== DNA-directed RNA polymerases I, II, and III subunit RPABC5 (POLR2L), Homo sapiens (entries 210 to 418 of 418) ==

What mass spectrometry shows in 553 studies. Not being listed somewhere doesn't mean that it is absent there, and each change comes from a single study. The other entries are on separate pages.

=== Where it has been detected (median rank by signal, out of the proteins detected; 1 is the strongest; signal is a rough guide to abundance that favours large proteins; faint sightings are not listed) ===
- mesangial cells | #3500 of 6800 (1 study)
- glioblastoma cells | #3500 of 6800 (4 studies, 1600 to 5200)
- umbilical vein endothelial cells | #3300 of 5900 (3 studies, 2000 to 3700)
- medulloblastoma | #3700 of 7700 (2 studies, 2800 to 4700)
- Capan-2 cells | #3000 of 4900 (1 study)
- SNU-C5 cells | #3800 of 8000 (1 study)
- OVCAR-8 cells | #3300 of 6000 (1 study)
- KYSE-270 cells | #3900 of 8300 (1 study)
- iPSC-derived cardiomyocytes | #3400 of 6400 (4 studies, 2300 to 4000)
- cultured cancer cells | #3900 of 8300 (1 study)
- fibroblasts (Homo sapiens with human cytomegalovirus) | #3500 of 6600 (1 study)
- mammary xenograft tumor (Homo sapiens with Mus musculus) | #3900 of 8100 (1 study)
- SNU-C5 cells (Homo sapiens with Escherichia coli) | #4100 of 9100 (1 study)
- A1847 cells | #2900 of 4400 (1 study)
- U-87 MG cells | #3900 of 7900 (2 studies, 3300 to 4400)
- Hep3B2.1-7 cells | #3500 of 6600 (1 study)
- MOLT-4 cells | #3300 of 5600 (2 studies, 3100 to 3500)
- head and neck squamous cell carcinoma tumor | #4200 of 9200 (1 study)
- HFFF-TERT fibroblasts | #3700 of 6900 (2 studies, 1700 to 5600)
- HFFF-TERT fibroblasts (Homo sapiens with Vaccinia virus) | #3700 of 6900 (2 studies, 2000 to 5500)
- RH36 cells | #2900 of 4300 (1 study)
- synovial membrane | #3800 of 7000 (1 study)
- SKOV3-IP1 cells | #3600 of 6300 (1 study)
- memory T cells | #3400 of 5500 (1 study)
- HMC3 cells | #4100 of 8100 (2 studies, 3700 to 4400)
- TT cells | #4100 of 8100 (1 study)
- lentoid bodies | #4300 of 8700 (1 study)
- acute myeloid leukemia cells | #3000 of 4300 (1 study)
- NCI-H1568 cells | #3900 of 7200 (1 study)
- JeKo-1 cells | #3400 of 5500 (1 study)
- iPSC-derived myoblasts | #3500 of 5700 (1 study)
- LS180 cells | #4800 of 11000 (1 study)
- Hs 578T cells | #3400 of 5500 (1 study)
- OV81.2 cells | #3900 of 7200 (1 study)
- COR-L24 cells | #4300 of 8500 (1 study)
- ERα-CALUX cells | #3200 of 4700 (1 study)
- articular chondrocytes | #4000 of 7200 (1 study)
- U-937 cells | #3700 of 6100 (4 studies, 1400 to 4500)
- THP-1 macrophages (Homo sapiens with Vaccinia virus) | #4000 of 7200 (1 study)
- right atrium | #3400 of 5200 (1 study)
- ME-1 cells | #3600 of 5800 (1 study)
- SNU-423 cells | #3800 of 6600 (1 study)
- primary hepatocytes | #3500 of 5400 (2 studies, 3300 to 3700)
- peripheral blood AML blasts | #3600 of 5500 (1 study)
- NCI-H292 cells | #3700 of 6000 (1 study)
- A549-ACE2 cells (Homo sapiens with Severe acute respiratory syndrome-related coronavirus) | #3700 of 5700 (1 study)
- liver | #3400 of 4900 (1 study)
- iPSC-derived astrocytes | #3800 of 6100 (2 studies, 2900 to 4700)
- KG-1 cells | #3800 of 6000 (1 study)
- LS1034 cells | #4300 of 7900 (1 study)
- colorectal cancer organoids | #3800 of 6200 (1 study)
- AML blasts | #3700 of 5800 (2 studies, 2900 to 4500)
- LNCaP AI cells | #4000 of 6700 (1 study)
- SU.86.86 cells | #4400 of 7900 (1 study)
- ARPE-19 cells | #4000 of 6600 (2 studies, 2200 to 5800)
- exocrine pancreas parenchyma | #3800 of 5900 (1 study)
- U1 cells (Homo sapiens with Human immunodeficiency virus 1) | #4000 of 6400 (1 study)
- liver sinusoidal endothelial cells | #4100 of 6800 (1 study)
- organotypic epidermis | #4100 of 6700 (1 study)
- BJ-5ta cells | #4000 of 6400 (1 study)
- iPSC-derived neuronal cells | #4400 of 7600 (1 study)
- EGI-1 cells | #3800 of 5800 (1 study)
- AC16 cells | #4100 of 6500 (2 studies, 4000 to 4100)
- LGG275 astrocytoma cells | #3700 of 5300 (1 study)
- SK-N-BE(2) cells (Homo sapiens with Human alphaherpesvirus 3) | #3800 of 5600 (1 study)
- MDA-MB-231-LM2 cells | #3800 of 5600 (1 study)
- PEO1 cells | #4100 of 6300 (1 study)
- gastric cancer cell lines | #4500 of 7500 (1 study)
- SW1463 cells | #4800 of 8600 (1 study)
- RCC4 cells | #4100 of 6300 (1 study)
- BT-549 cells | #4400 of 7000 (3 studies, 2100 to 5200)
- PSN1 cells | #4900 of 8900 (1 study)
- SKM-1 cells | #4000 of 6000 (1 study)
- ovarian clear cell carcinoma cells | #4100 of 6100 (1 study)
- Mono-Mac-6 cells | #4100 of 6000 (1 study)
- hepatic stellate cells | #4200 of 6400 (1 study)
- choroid plexus organoids | #4200 of 6300 (1 study)
- MRC-5 cells (Homo sapiens with Simian adenovirus Y25 with Severe acute respiratory syndrome coronavirus 2) | #4100 of 5900 (1 study)
- PLB-985 cells | #4100 of 5900 (1 study)
- OV231 cells | #4500 of 7200 (1 study)
- pancreatic tumor | #4900 of 8200 (2 studies, 4600 to 5200)
- GP2d cells | #4300 of 6200 (1 study)
- HaCaT cells (Homo sapiens with Human alphaherpesvirus 1) | #4400 of 6600 (1 study)
- placenta barrier model | #4600 of 7000 (1 study)
- RC-K8 cells | #4900 of 7800 (1 study)
- CD34+ hematopoietic stem/progenitor cells | #4700 of 7000 (1 study)
- A549-hACE2 cells | #4600 of 6700 (1 study)
- iPSC-derived neural cells | #5200 of 8300 (1 study)
- MDA-MB-468 cells | #4700 of 6700 (3 studies, 2000 to 4900)
- kidney tubulointerstitium | #4700 of 6800 (1 study)
- urothelial cells | #5000 of 7500 (1 study)
- cultured breast cell line | #4800 of 6900 (1 study)
- iPSC-derived macrophages | #5600 of 9100 (1 study)
- BT-20 cells | #5300 of 8100 (1 study)
- urothelial cells (Homo sapiens with BK polyomavirus) | #5100 of 7500 (1 study)
- lung | #5500 of 8800 (3 studies, 3300 to 6000)
- kidney tubular epithelial cells | #5700 of 9200 (1 study)
- Mast97 cells | #5600 of 8700 (1 study)
- MAST109 cells | #5800 of 8700 (1 study)
- KCNR cells | #6000 of 8700 (1 study)
- D283 Med cells | #6600 of 9600 (1 study)

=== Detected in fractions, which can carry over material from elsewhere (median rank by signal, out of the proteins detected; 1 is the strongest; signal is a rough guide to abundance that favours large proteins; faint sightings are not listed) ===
- IMR-90 cells, insoluble fraction | #460 of 7300 (1 study)
- HEK293 cells, Sarkosyl-soluble fraction | #630 of 3300 (1 study)
- HEK293 cells, chromatin | #780 of 4500 (1 study)
- U2OS cells, chromatin | #790 of 3600 (2 studies, 720 to 860)
- BLaER1 cells, chromatin | #910 of 4800 (1 study)
- U2OS cells, microtubule-enriched residue | #770 of 2800 (1 study)
- IMR-90 cells, soluble fraction | #1300 of 7100 (1 study)
- MDA-MB-231 cells, nucleus | #1300 of 4600 (1 study)
- iPSC-derived cardiac fibroblast matrix, decellularized extracellular matrix | #1600 of 5700 (1 study)

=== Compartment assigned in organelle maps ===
- nucleus | Flp-In 293 cells, U2OS cells, HEK293 cells, SGBS adipocytes, SGBS preadipocytes, iNeurons

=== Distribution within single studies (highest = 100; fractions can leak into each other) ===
- SK-MEL-147 cells 100, BLM cells 98, SK-MEL-2 cells 92, A431 cells 81, down to K562 cells 46
- HPAC cells 100, AsPC-1 cells 99, Panc 10.05 cells 91, MIA PaCa-2 cells 64, down to PANC-1 cells 49

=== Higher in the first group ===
- PeS-9 (4 µM, 48 h) vs DMSO vehicle [human 22Rv1 prostate cancer cells]: quantified only in PeS-9 48 h (n=3)
- NS1 G184R vs NS1 G184 virus (F103/M106 background) [human A549 cells]: quantified only in FM G184R (n=6)
- nsp15 H235A EndoU mutant vs wild-type SARS-CoV-2 (72 h) [human stem cell-derived lung alveolar type II epithelial cells]: 2.4-fold (n=3)
- MLN4924 (2 µM, 24 h) vs DMSO [human HEK293T cells]: 1.5-fold (n=3)
- MLN4924 vs DMSO in cysteine-free medium [human HEK293T cells]: 1.7-fold (n=4)
- HNF4A DNA-binding domain deletion vs wild type, at day 9 [hepatic progenitor cells (day 9 of differentiation) derived from human embryonic stem cells]: 2.4-fold (n=4)
- HCMV infection (72 h) vs mock, in wild-type cells [human HFF-1 foreskin fibroblasts]: 1.8-fold (n=4)
- JC polyomavirus infection (day 21) vs mock infection [small extracellular vesicles from the supernatant of human iPSC-derived astrocytes]: 2.9-fold (n=4)
- 10 µM TBBPS vs DMSO (8 days) [in vitro differentiated human SGBS adipocytes]: 2.1-fold (n=4)
- 10 µM TCBPS vs DMSO (8 days) [in vitro differentiated human SGBS adipocytes]: 1.7-fold (n=4)
- heterozygous USP7 knockout vs wild type, undifferentiated [human SH-SY5Y neuroblastoma cells]: 1.9-fold (n=3)
- heterozygous USP7 knockout vs wild type, differentiated [human SH-SY5Y neuroblastoma cells]: 1.5-fold (n=3)
- differentiated vs undifferentiated, wild type [human SH-SY5Y neuroblastoma cells]: 3.4-fold (n=3)
- TBXT-inhibiting DARPin D4 vs control DARPin E3_5, both with non-targeting sgRNA [human UM-Chor1 chordoma cells expressing Cas9]: 1.7-fold (n=3)
- TBXT-inhibiting DARPin D4 vs control DARPin E3_5, both with IGFBP3 knockout [human UM-Chor1 chordoma cells expressing Cas9]: 1.6-fold (n=3)

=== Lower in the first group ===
- gefitinib (48 h) vs untreated, both with control siRNA [human A431 epidermoid carcinoma cells]: 1.4-fold (n=3)
- SARS-CoV-2 infection (24 h) vs uninfected [human A549-ACE2 cells]: 1.3-fold (n=2)
- day 43 vs day 0 of differentiation [human cerebral organoids derived from stem cells]: 1.4-fold (n=4)
- day 70 vs day 0 of differentiation [human cerebral organoids derived from stem cells]: 1.8-fold (n=4)
- day 120 vs day 0 of differentiation [human cerebral organoids derived from stem cells]: 1.9-fold (n=4)
- cortical organoids (IDMA medium) vs undifferentiated iPSCs [10-week cortical organoids differentiated from human induced pluripotent stem cells vs human induced pluripotent stem cells (UCLiOO017-A-1 line)]: 1.6-fold (n=3)
- covalent PIN1 inhibitor CL41 vs DMSO [cultured human cells]: 1.3-fold (n=2)
- 14 days of differentiation (PBS) vs undifferentiated [human neural stem cells differentiated in culture for 14 days vs human neural stem cells in culture]: 1.6-fold (n=3)
- orthochromatic stage vs polychromatophilic stage [FACS-sorted erythroid cells from in vitro differentiation of human CD34+ hematopoietic stem and progenitor cells]: 1.6-fold (n=4)
- gefitinib-resistant HCC827/GR vs parental HCC827 [human HCC827 lung adenocarcinoma cells]: 1.5-fold (n=3)
- 40 µM berberine vs DMSO control [human HCT116 colon cancer cells]: quantified only in control (n=3, technical repeats)
- ATP5MG-tFT expression vs no fusion protein [human HEK293 Flp-In T-REx cells]: quantified only in no fusion (n=4)
- ATP5PD knockout vs wild type [human HEK293T cells]: 1.6-fold (n=3)
- MVA infection (4 h) vs mock-infected [human HFFF-TERT telomerase-immortalised foreskin fibroblasts]: 1.3-fold (n=2)
- MVA infection (8 h) vs mock-infected [human HFFF-TERT telomerase-immortalised foreskin fibroblasts]: 1.6-fold (n=2)
- MVA infection (12 h) vs mock-infected [human HFFF-TERT telomerase-immortalised foreskin fibroblasts]: 1.8-fold (n=2)
- MVA infection (18 h) vs mock-infected [human HFFF-TERT telomerase-immortalised foreskin fibroblasts]: 1.8-fold (n=2)
- MVA infection with cytosine arabinoside (18 h) vs mock-infected [human HFFF-TERT telomerase-immortalised foreskin fibroblasts]: 1.6-fold (n=2)
- induced hepatocytes vs iPSCs, both control [induced hepatocytes differentiated from human iPSCs in culture vs human induced pluripotent stem cells]: 1.9-fold (n=5)
- Ngn2-induced neurons (18 days) vs hiPSCs [human hiPSC-derived Ngn2-induced neurons vs human hiPSCs]: 150-fold (n=2)
- day 7 of neuronal induction vs undifferentiated iPSCs [human iPSC-derived cells carrying doxycycline-inducible NGN2, cultured feeder-free]: 2.1-fold (n=3)
- day 14 of neuronal induction vs undifferentiated iPSCs [human iPSC-derived cells carrying doxycycline-inducible NGN2, cultured feeder-free]: 1.8-fold (n=3)
- iPSC-derived endothelial cells (day 21) vs undifferentiated iPSCs [human iPSC-derived endothelial cells vs human induced pluripotent stem cells]: 10-fold (n=3)
- day 17 of differentiation vs day 0 [human induced pluripotent stem cells differentiated into keratinocytes in culture]: 2.1-fold (n=5)
- passage 0 vs day 17 of differentiation [human induced pluripotent stem cells differentiated into keratinocytes in culture]: quantified only in Day 17 (n=5)
- day 5 vs day 0 of doxycycline-induced NGN3 differentiation [human NGN3-inducible iPSC-derived neurons (NGN3m line) differentiated in culture]: 1.7-fold (n=3)
- day 5 vs day 3 of doxycycline-induced NGN3 differentiation [human NGN3-inducible iPSC-derived neurons (NGN3m line) differentiated in culture]: 1.7-fold (n=3)
- day 4 of differentiation vs day 0 iPSCs [human Ff-I01 iPSCs differentiated into hepatocyte-like cells in 2D culture]: 1.4-fold (n=2)
- day 13 of differentiation vs day 0 iPSCs [human Ff-I01 iPSCs differentiated into hepatocyte-like cells in 2D culture]: 1.6-fold (n=3)
- day 17 of differentiation vs day 0 iPSCs [human Ff-I01 iPSCs differentiated into hepatocyte-like cells in 2D culture]: 2.1-fold (n=2)
- day 21 of differentiation vs day 0 iPSCs [human Ff-I01 iPSCs differentiated into hepatocyte-like cells in 2D culture]: 2.4-fold (n=3)
- LIN28A overexpression vs empty vector [human K562 cells stably transduced with a lentiviral vector]: 1.4-fold (n=3)
- compound T (48 h) vs DMSO [human LNCaP cells]: 2.3-fold (n=3)
- day 15 of differentiation vs day 0, wild type [human LUHMES cells differentiated towards neurons in culture]: 2.3-fold (n=3)
- palbociclib (7 days) vs DMSO, in serum-containing medium [human MDA-MB-231 breast cancer cells]: 1.9-fold (n=2)
- palbociclib (7 days) vs DMSO, serum-free medium for the last 24 h [human MDA-MB-231 breast cancer cells]: 1.5-fold (n=3)
- doxycycline-induced EWSR1-FLI1 knockdown vs untreated [human MHH-ES-1 Ewing sarcoma cells with doxycycline-inducible EWSR1-FLI1 shRNA]: 1.6-fold (n=3)
- day 10 vs day 1 of differentiation, with IGF1 [primary human myotubes differentiated in culture from skeletal muscle myoblasts in serum-free medium]: 1.6-fold (n=4)
- 500 nM brequinar (7 days) vs DMSO [human PaTu-8902 pancreatic cancer cells]: 1.4-fold (n=3)
- 5 uM brequinar (7 days) vs DMSO [human PaTu-8902 pancreatic cancer cells]: 1.4-fold (n=3)
- compound T (48 h) vs DMSO [human PC3 cells]: 3.2-fold (n=3)
- diclofenac (6 h) vs untreated [primary human hepatocytes in culture]: 1.6-fold (n=3)
- day 3 vs day 0 of neuronal induction, 2D culture [human ReNcell neural stem cells differentiated into neurons]: 1.9-fold (n=2)
- day 8 vs day 0 of neuronal induction, 2D culture [human ReNcell neural stem cells differentiated into neurons]: 1.9-fold (n=2)
- 10 µM TBBPA vs DMSO (8 days) [in vitro differentiated human SGBS adipocytes]: 1.7-fold (n=4)
- acidic pH 6.4 vs pH 7.4, both in hypoxia [human SW1222 colorectal cancer cells]: 1.8-fold (n=3)
- Semliki Forest virus infection vs mock [human THP-1 cells]: 2.2-fold (n=4)
- MVA infection (12 h) vs mock-infected (12 h) [PMA-differentiated human THP-1 macrophages]: 1.3-fold (n=2)
- MVA infection with cytosine arabinoside (12 h) vs mock-infected (12 h) [PMA-differentiated human THP-1 macrophages]: 1.4-fold (n=2)
- temozolomide for 6 days vs untreated [human U251 glioblastoma cells under continuous temozolomide treatment]: 4.6-fold (n=5)
- temozolomide for 10 days vs untreated [human U251 glioblastoma cells under continuous temozolomide treatment]: 2.5-fold (n=5)
- reconditioning with whole blood vs decellularized [tissue-engineered human veins]: 1.3-fold (n=15)
- aging vs control [human WI-38 fibroblast cells]: 1.8-fold

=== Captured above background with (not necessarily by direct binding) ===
- GFP-RPB1 pull-down vs blocked beads, UV-irradiated wild-type cells [GFP-Trap pull-downs from human cells expressing GFP-RPB1]: 160-fold (n=4)
- GFP-ELOF1 pull-down vs GFP alone, untreated [GFP pull-downs from chromatin-enriched fractions of human cells]: quantified only in ELOF1 (n=4)
- GFP-ELOF1 pull-down vs GFP alone, after UV [GFP pull-downs from chromatin-enriched fractions of human cells]: quantified only in ELOF1 UV (n=4)
- mutant GFP-ELOF1 pull-down vs GFP alone, after UV [GFP pull-downs from chromatin-enriched fractions of human cells]: quantified only in ELOF1 mutant UV (n=4)
- DHX15 pull-down vs control IgG [immunoprecipitates from cultured human cells carrying a control Renilla sgRNA]: 2.8-fold (n=3)
- PIH1D1 BioID vs EGFP BioID, starvation [streptavidin pull-downs of BioID-labelled proteins from human Flp-In T-REx 293 cells]: 3.7-fold (n=3)
- UXT BioID vs EGFP BioID, starvation [streptavidin pull-downs of BioID-labelled proteins from human Flp-In T-REx 293 cells]: 4.6-fold (n=3)
- anti-FLAG (FLAG-TCF7L1) pull-down vs IgG control [chromatin immunoprecipitates from doxycycline-induced human H9-TCF7L1 embryonic stem cells]: quantified only in FLAG-TCF7L1 (n=3)
- FLAG-POLR3B wild type pull-down vs empty FLAG vector, both with riluzole [anti-FLAG pull-downs from human HEK293 cells transfected with FLAG-tagged constructs]: quantified only in WT riluzole (n=3)
- FLAG-POLR3B R103H pull-down vs empty FLAG vector, both with riluzole [anti-FLAG pull-downs from human HEK293 cells transfected with FLAG-tagged constructs]: quantified only in R103H riluzole (n=3)
- FLAG-POLR3B wild type pull-down vs empty FLAG vector, 11 h [anti-FLAG pull-downs from human HEK293 cells transfected with FLAG-tagged constructs]: quantified only in WT 11 h (n=3)
- GFP-TRIB3 pull-down vs GFP alone [anti-GFP pull-downs from human HEK293T cells transiently expressing GFP-fusion proteins]: 10-fold (n=3)
- GFP-TRIB3 N-terminal deletion pull-down vs GFP alone [anti-GFP pull-downs from human HEK293T cells transiently expressing GFP-fusion proteins]: 18-fold (n=3)
- GFP-TRIB3 C-terminal deletion pull-down vs GFP alone [anti-GFP pull-downs from human HEK293T cells transiently expressing GFP-fusion proteins]: 12-fold (n=3)
- 3xFLAG-DIDO3 pull-down vs empty vector [anti-FLAG pull-downs from human HEK293T cells transiently transfected with 3xFLAG constructs]: quantified only in DIDO3 (n=3)
- 3xFLAG-DIDO3 ΔN pull-down vs empty vector [anti-FLAG pull-downs from human HEK293T cells transiently transfected with 3xFLAG constructs]: quantified only in DIDO3 ΔN (n=3)
- HA-NS1 (F103/M106, G184) pull-down vs untransfected control [anti-HA pull-downs from human HEK293T cells]: 24-fold (n=4)
- VPS72 antibody IP vs GFP antibody IP [native mononucleosome chromatin immunoprecipitates from human HEK293T cells]: quantified only in VPS72 IP (n=2)
- MFN2 pull-down vs IgG control pull-down, in wild-type cells [anti-MFN2 immunoprecipitations from human MShef11 embryonic stem cells vs anti-IgG control immunoprecipitations from human MShef11 embryonic stem cells]: 2.3-fold (n=3)
- TurboID-TRIM52 pull-down vs TurboID-EGFP pull-down, both untreated [streptavidin pull-downs of biotinylated proteins from human RKO cells expressing TurboID-TRIM52 vs streptavidin pull-downs of biotinylated proteins from human RKO cells expressing TurboID-EGFP]: 3.2-fold (n=3)
- GFP-CSB pull-down vs GFP-NLS alone [anti-GFP pull-downs from the chromatin-enriched fraction of human U2OS cells expressing GFP-tagged proteins]: 6.6-fold (n=3)
- HA-RPB3 pull-down vs untagged control pull-down [anti-HA pull-downs of the chromatin fraction from human U2OS SPT6-AID cells]: quantified only in HA-RPB3 control (n=3)

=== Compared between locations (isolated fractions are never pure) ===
- nucleus vs cytosol, resting cells [Homo sapiens CD4+ T cells]: 3.4-fold higher (n=3)
- nucleus vs cytoplasm in mock-infected cells [Homo sapiens cultured cells]: 13-fold higher (n=4)
- cultured fibroblasts vs cultured keratinocytes [Homo sapiens]: 1.7-fold lower (n=5)
- nuclear fraction vs cytoplasmic fraction [Homo sapiens HEK293F cells]: quantified only in nucleus input (n=4)
- hiPS cells vs HEK293 cells, both carrying inducible KRAB-dCas9 [Homo sapiens]: 2.6-fold lower (n=3)
- liver sinusoidal endothelial cells vs hepatocytes [Homo sapiens]: 3.5-fold higher (n=3)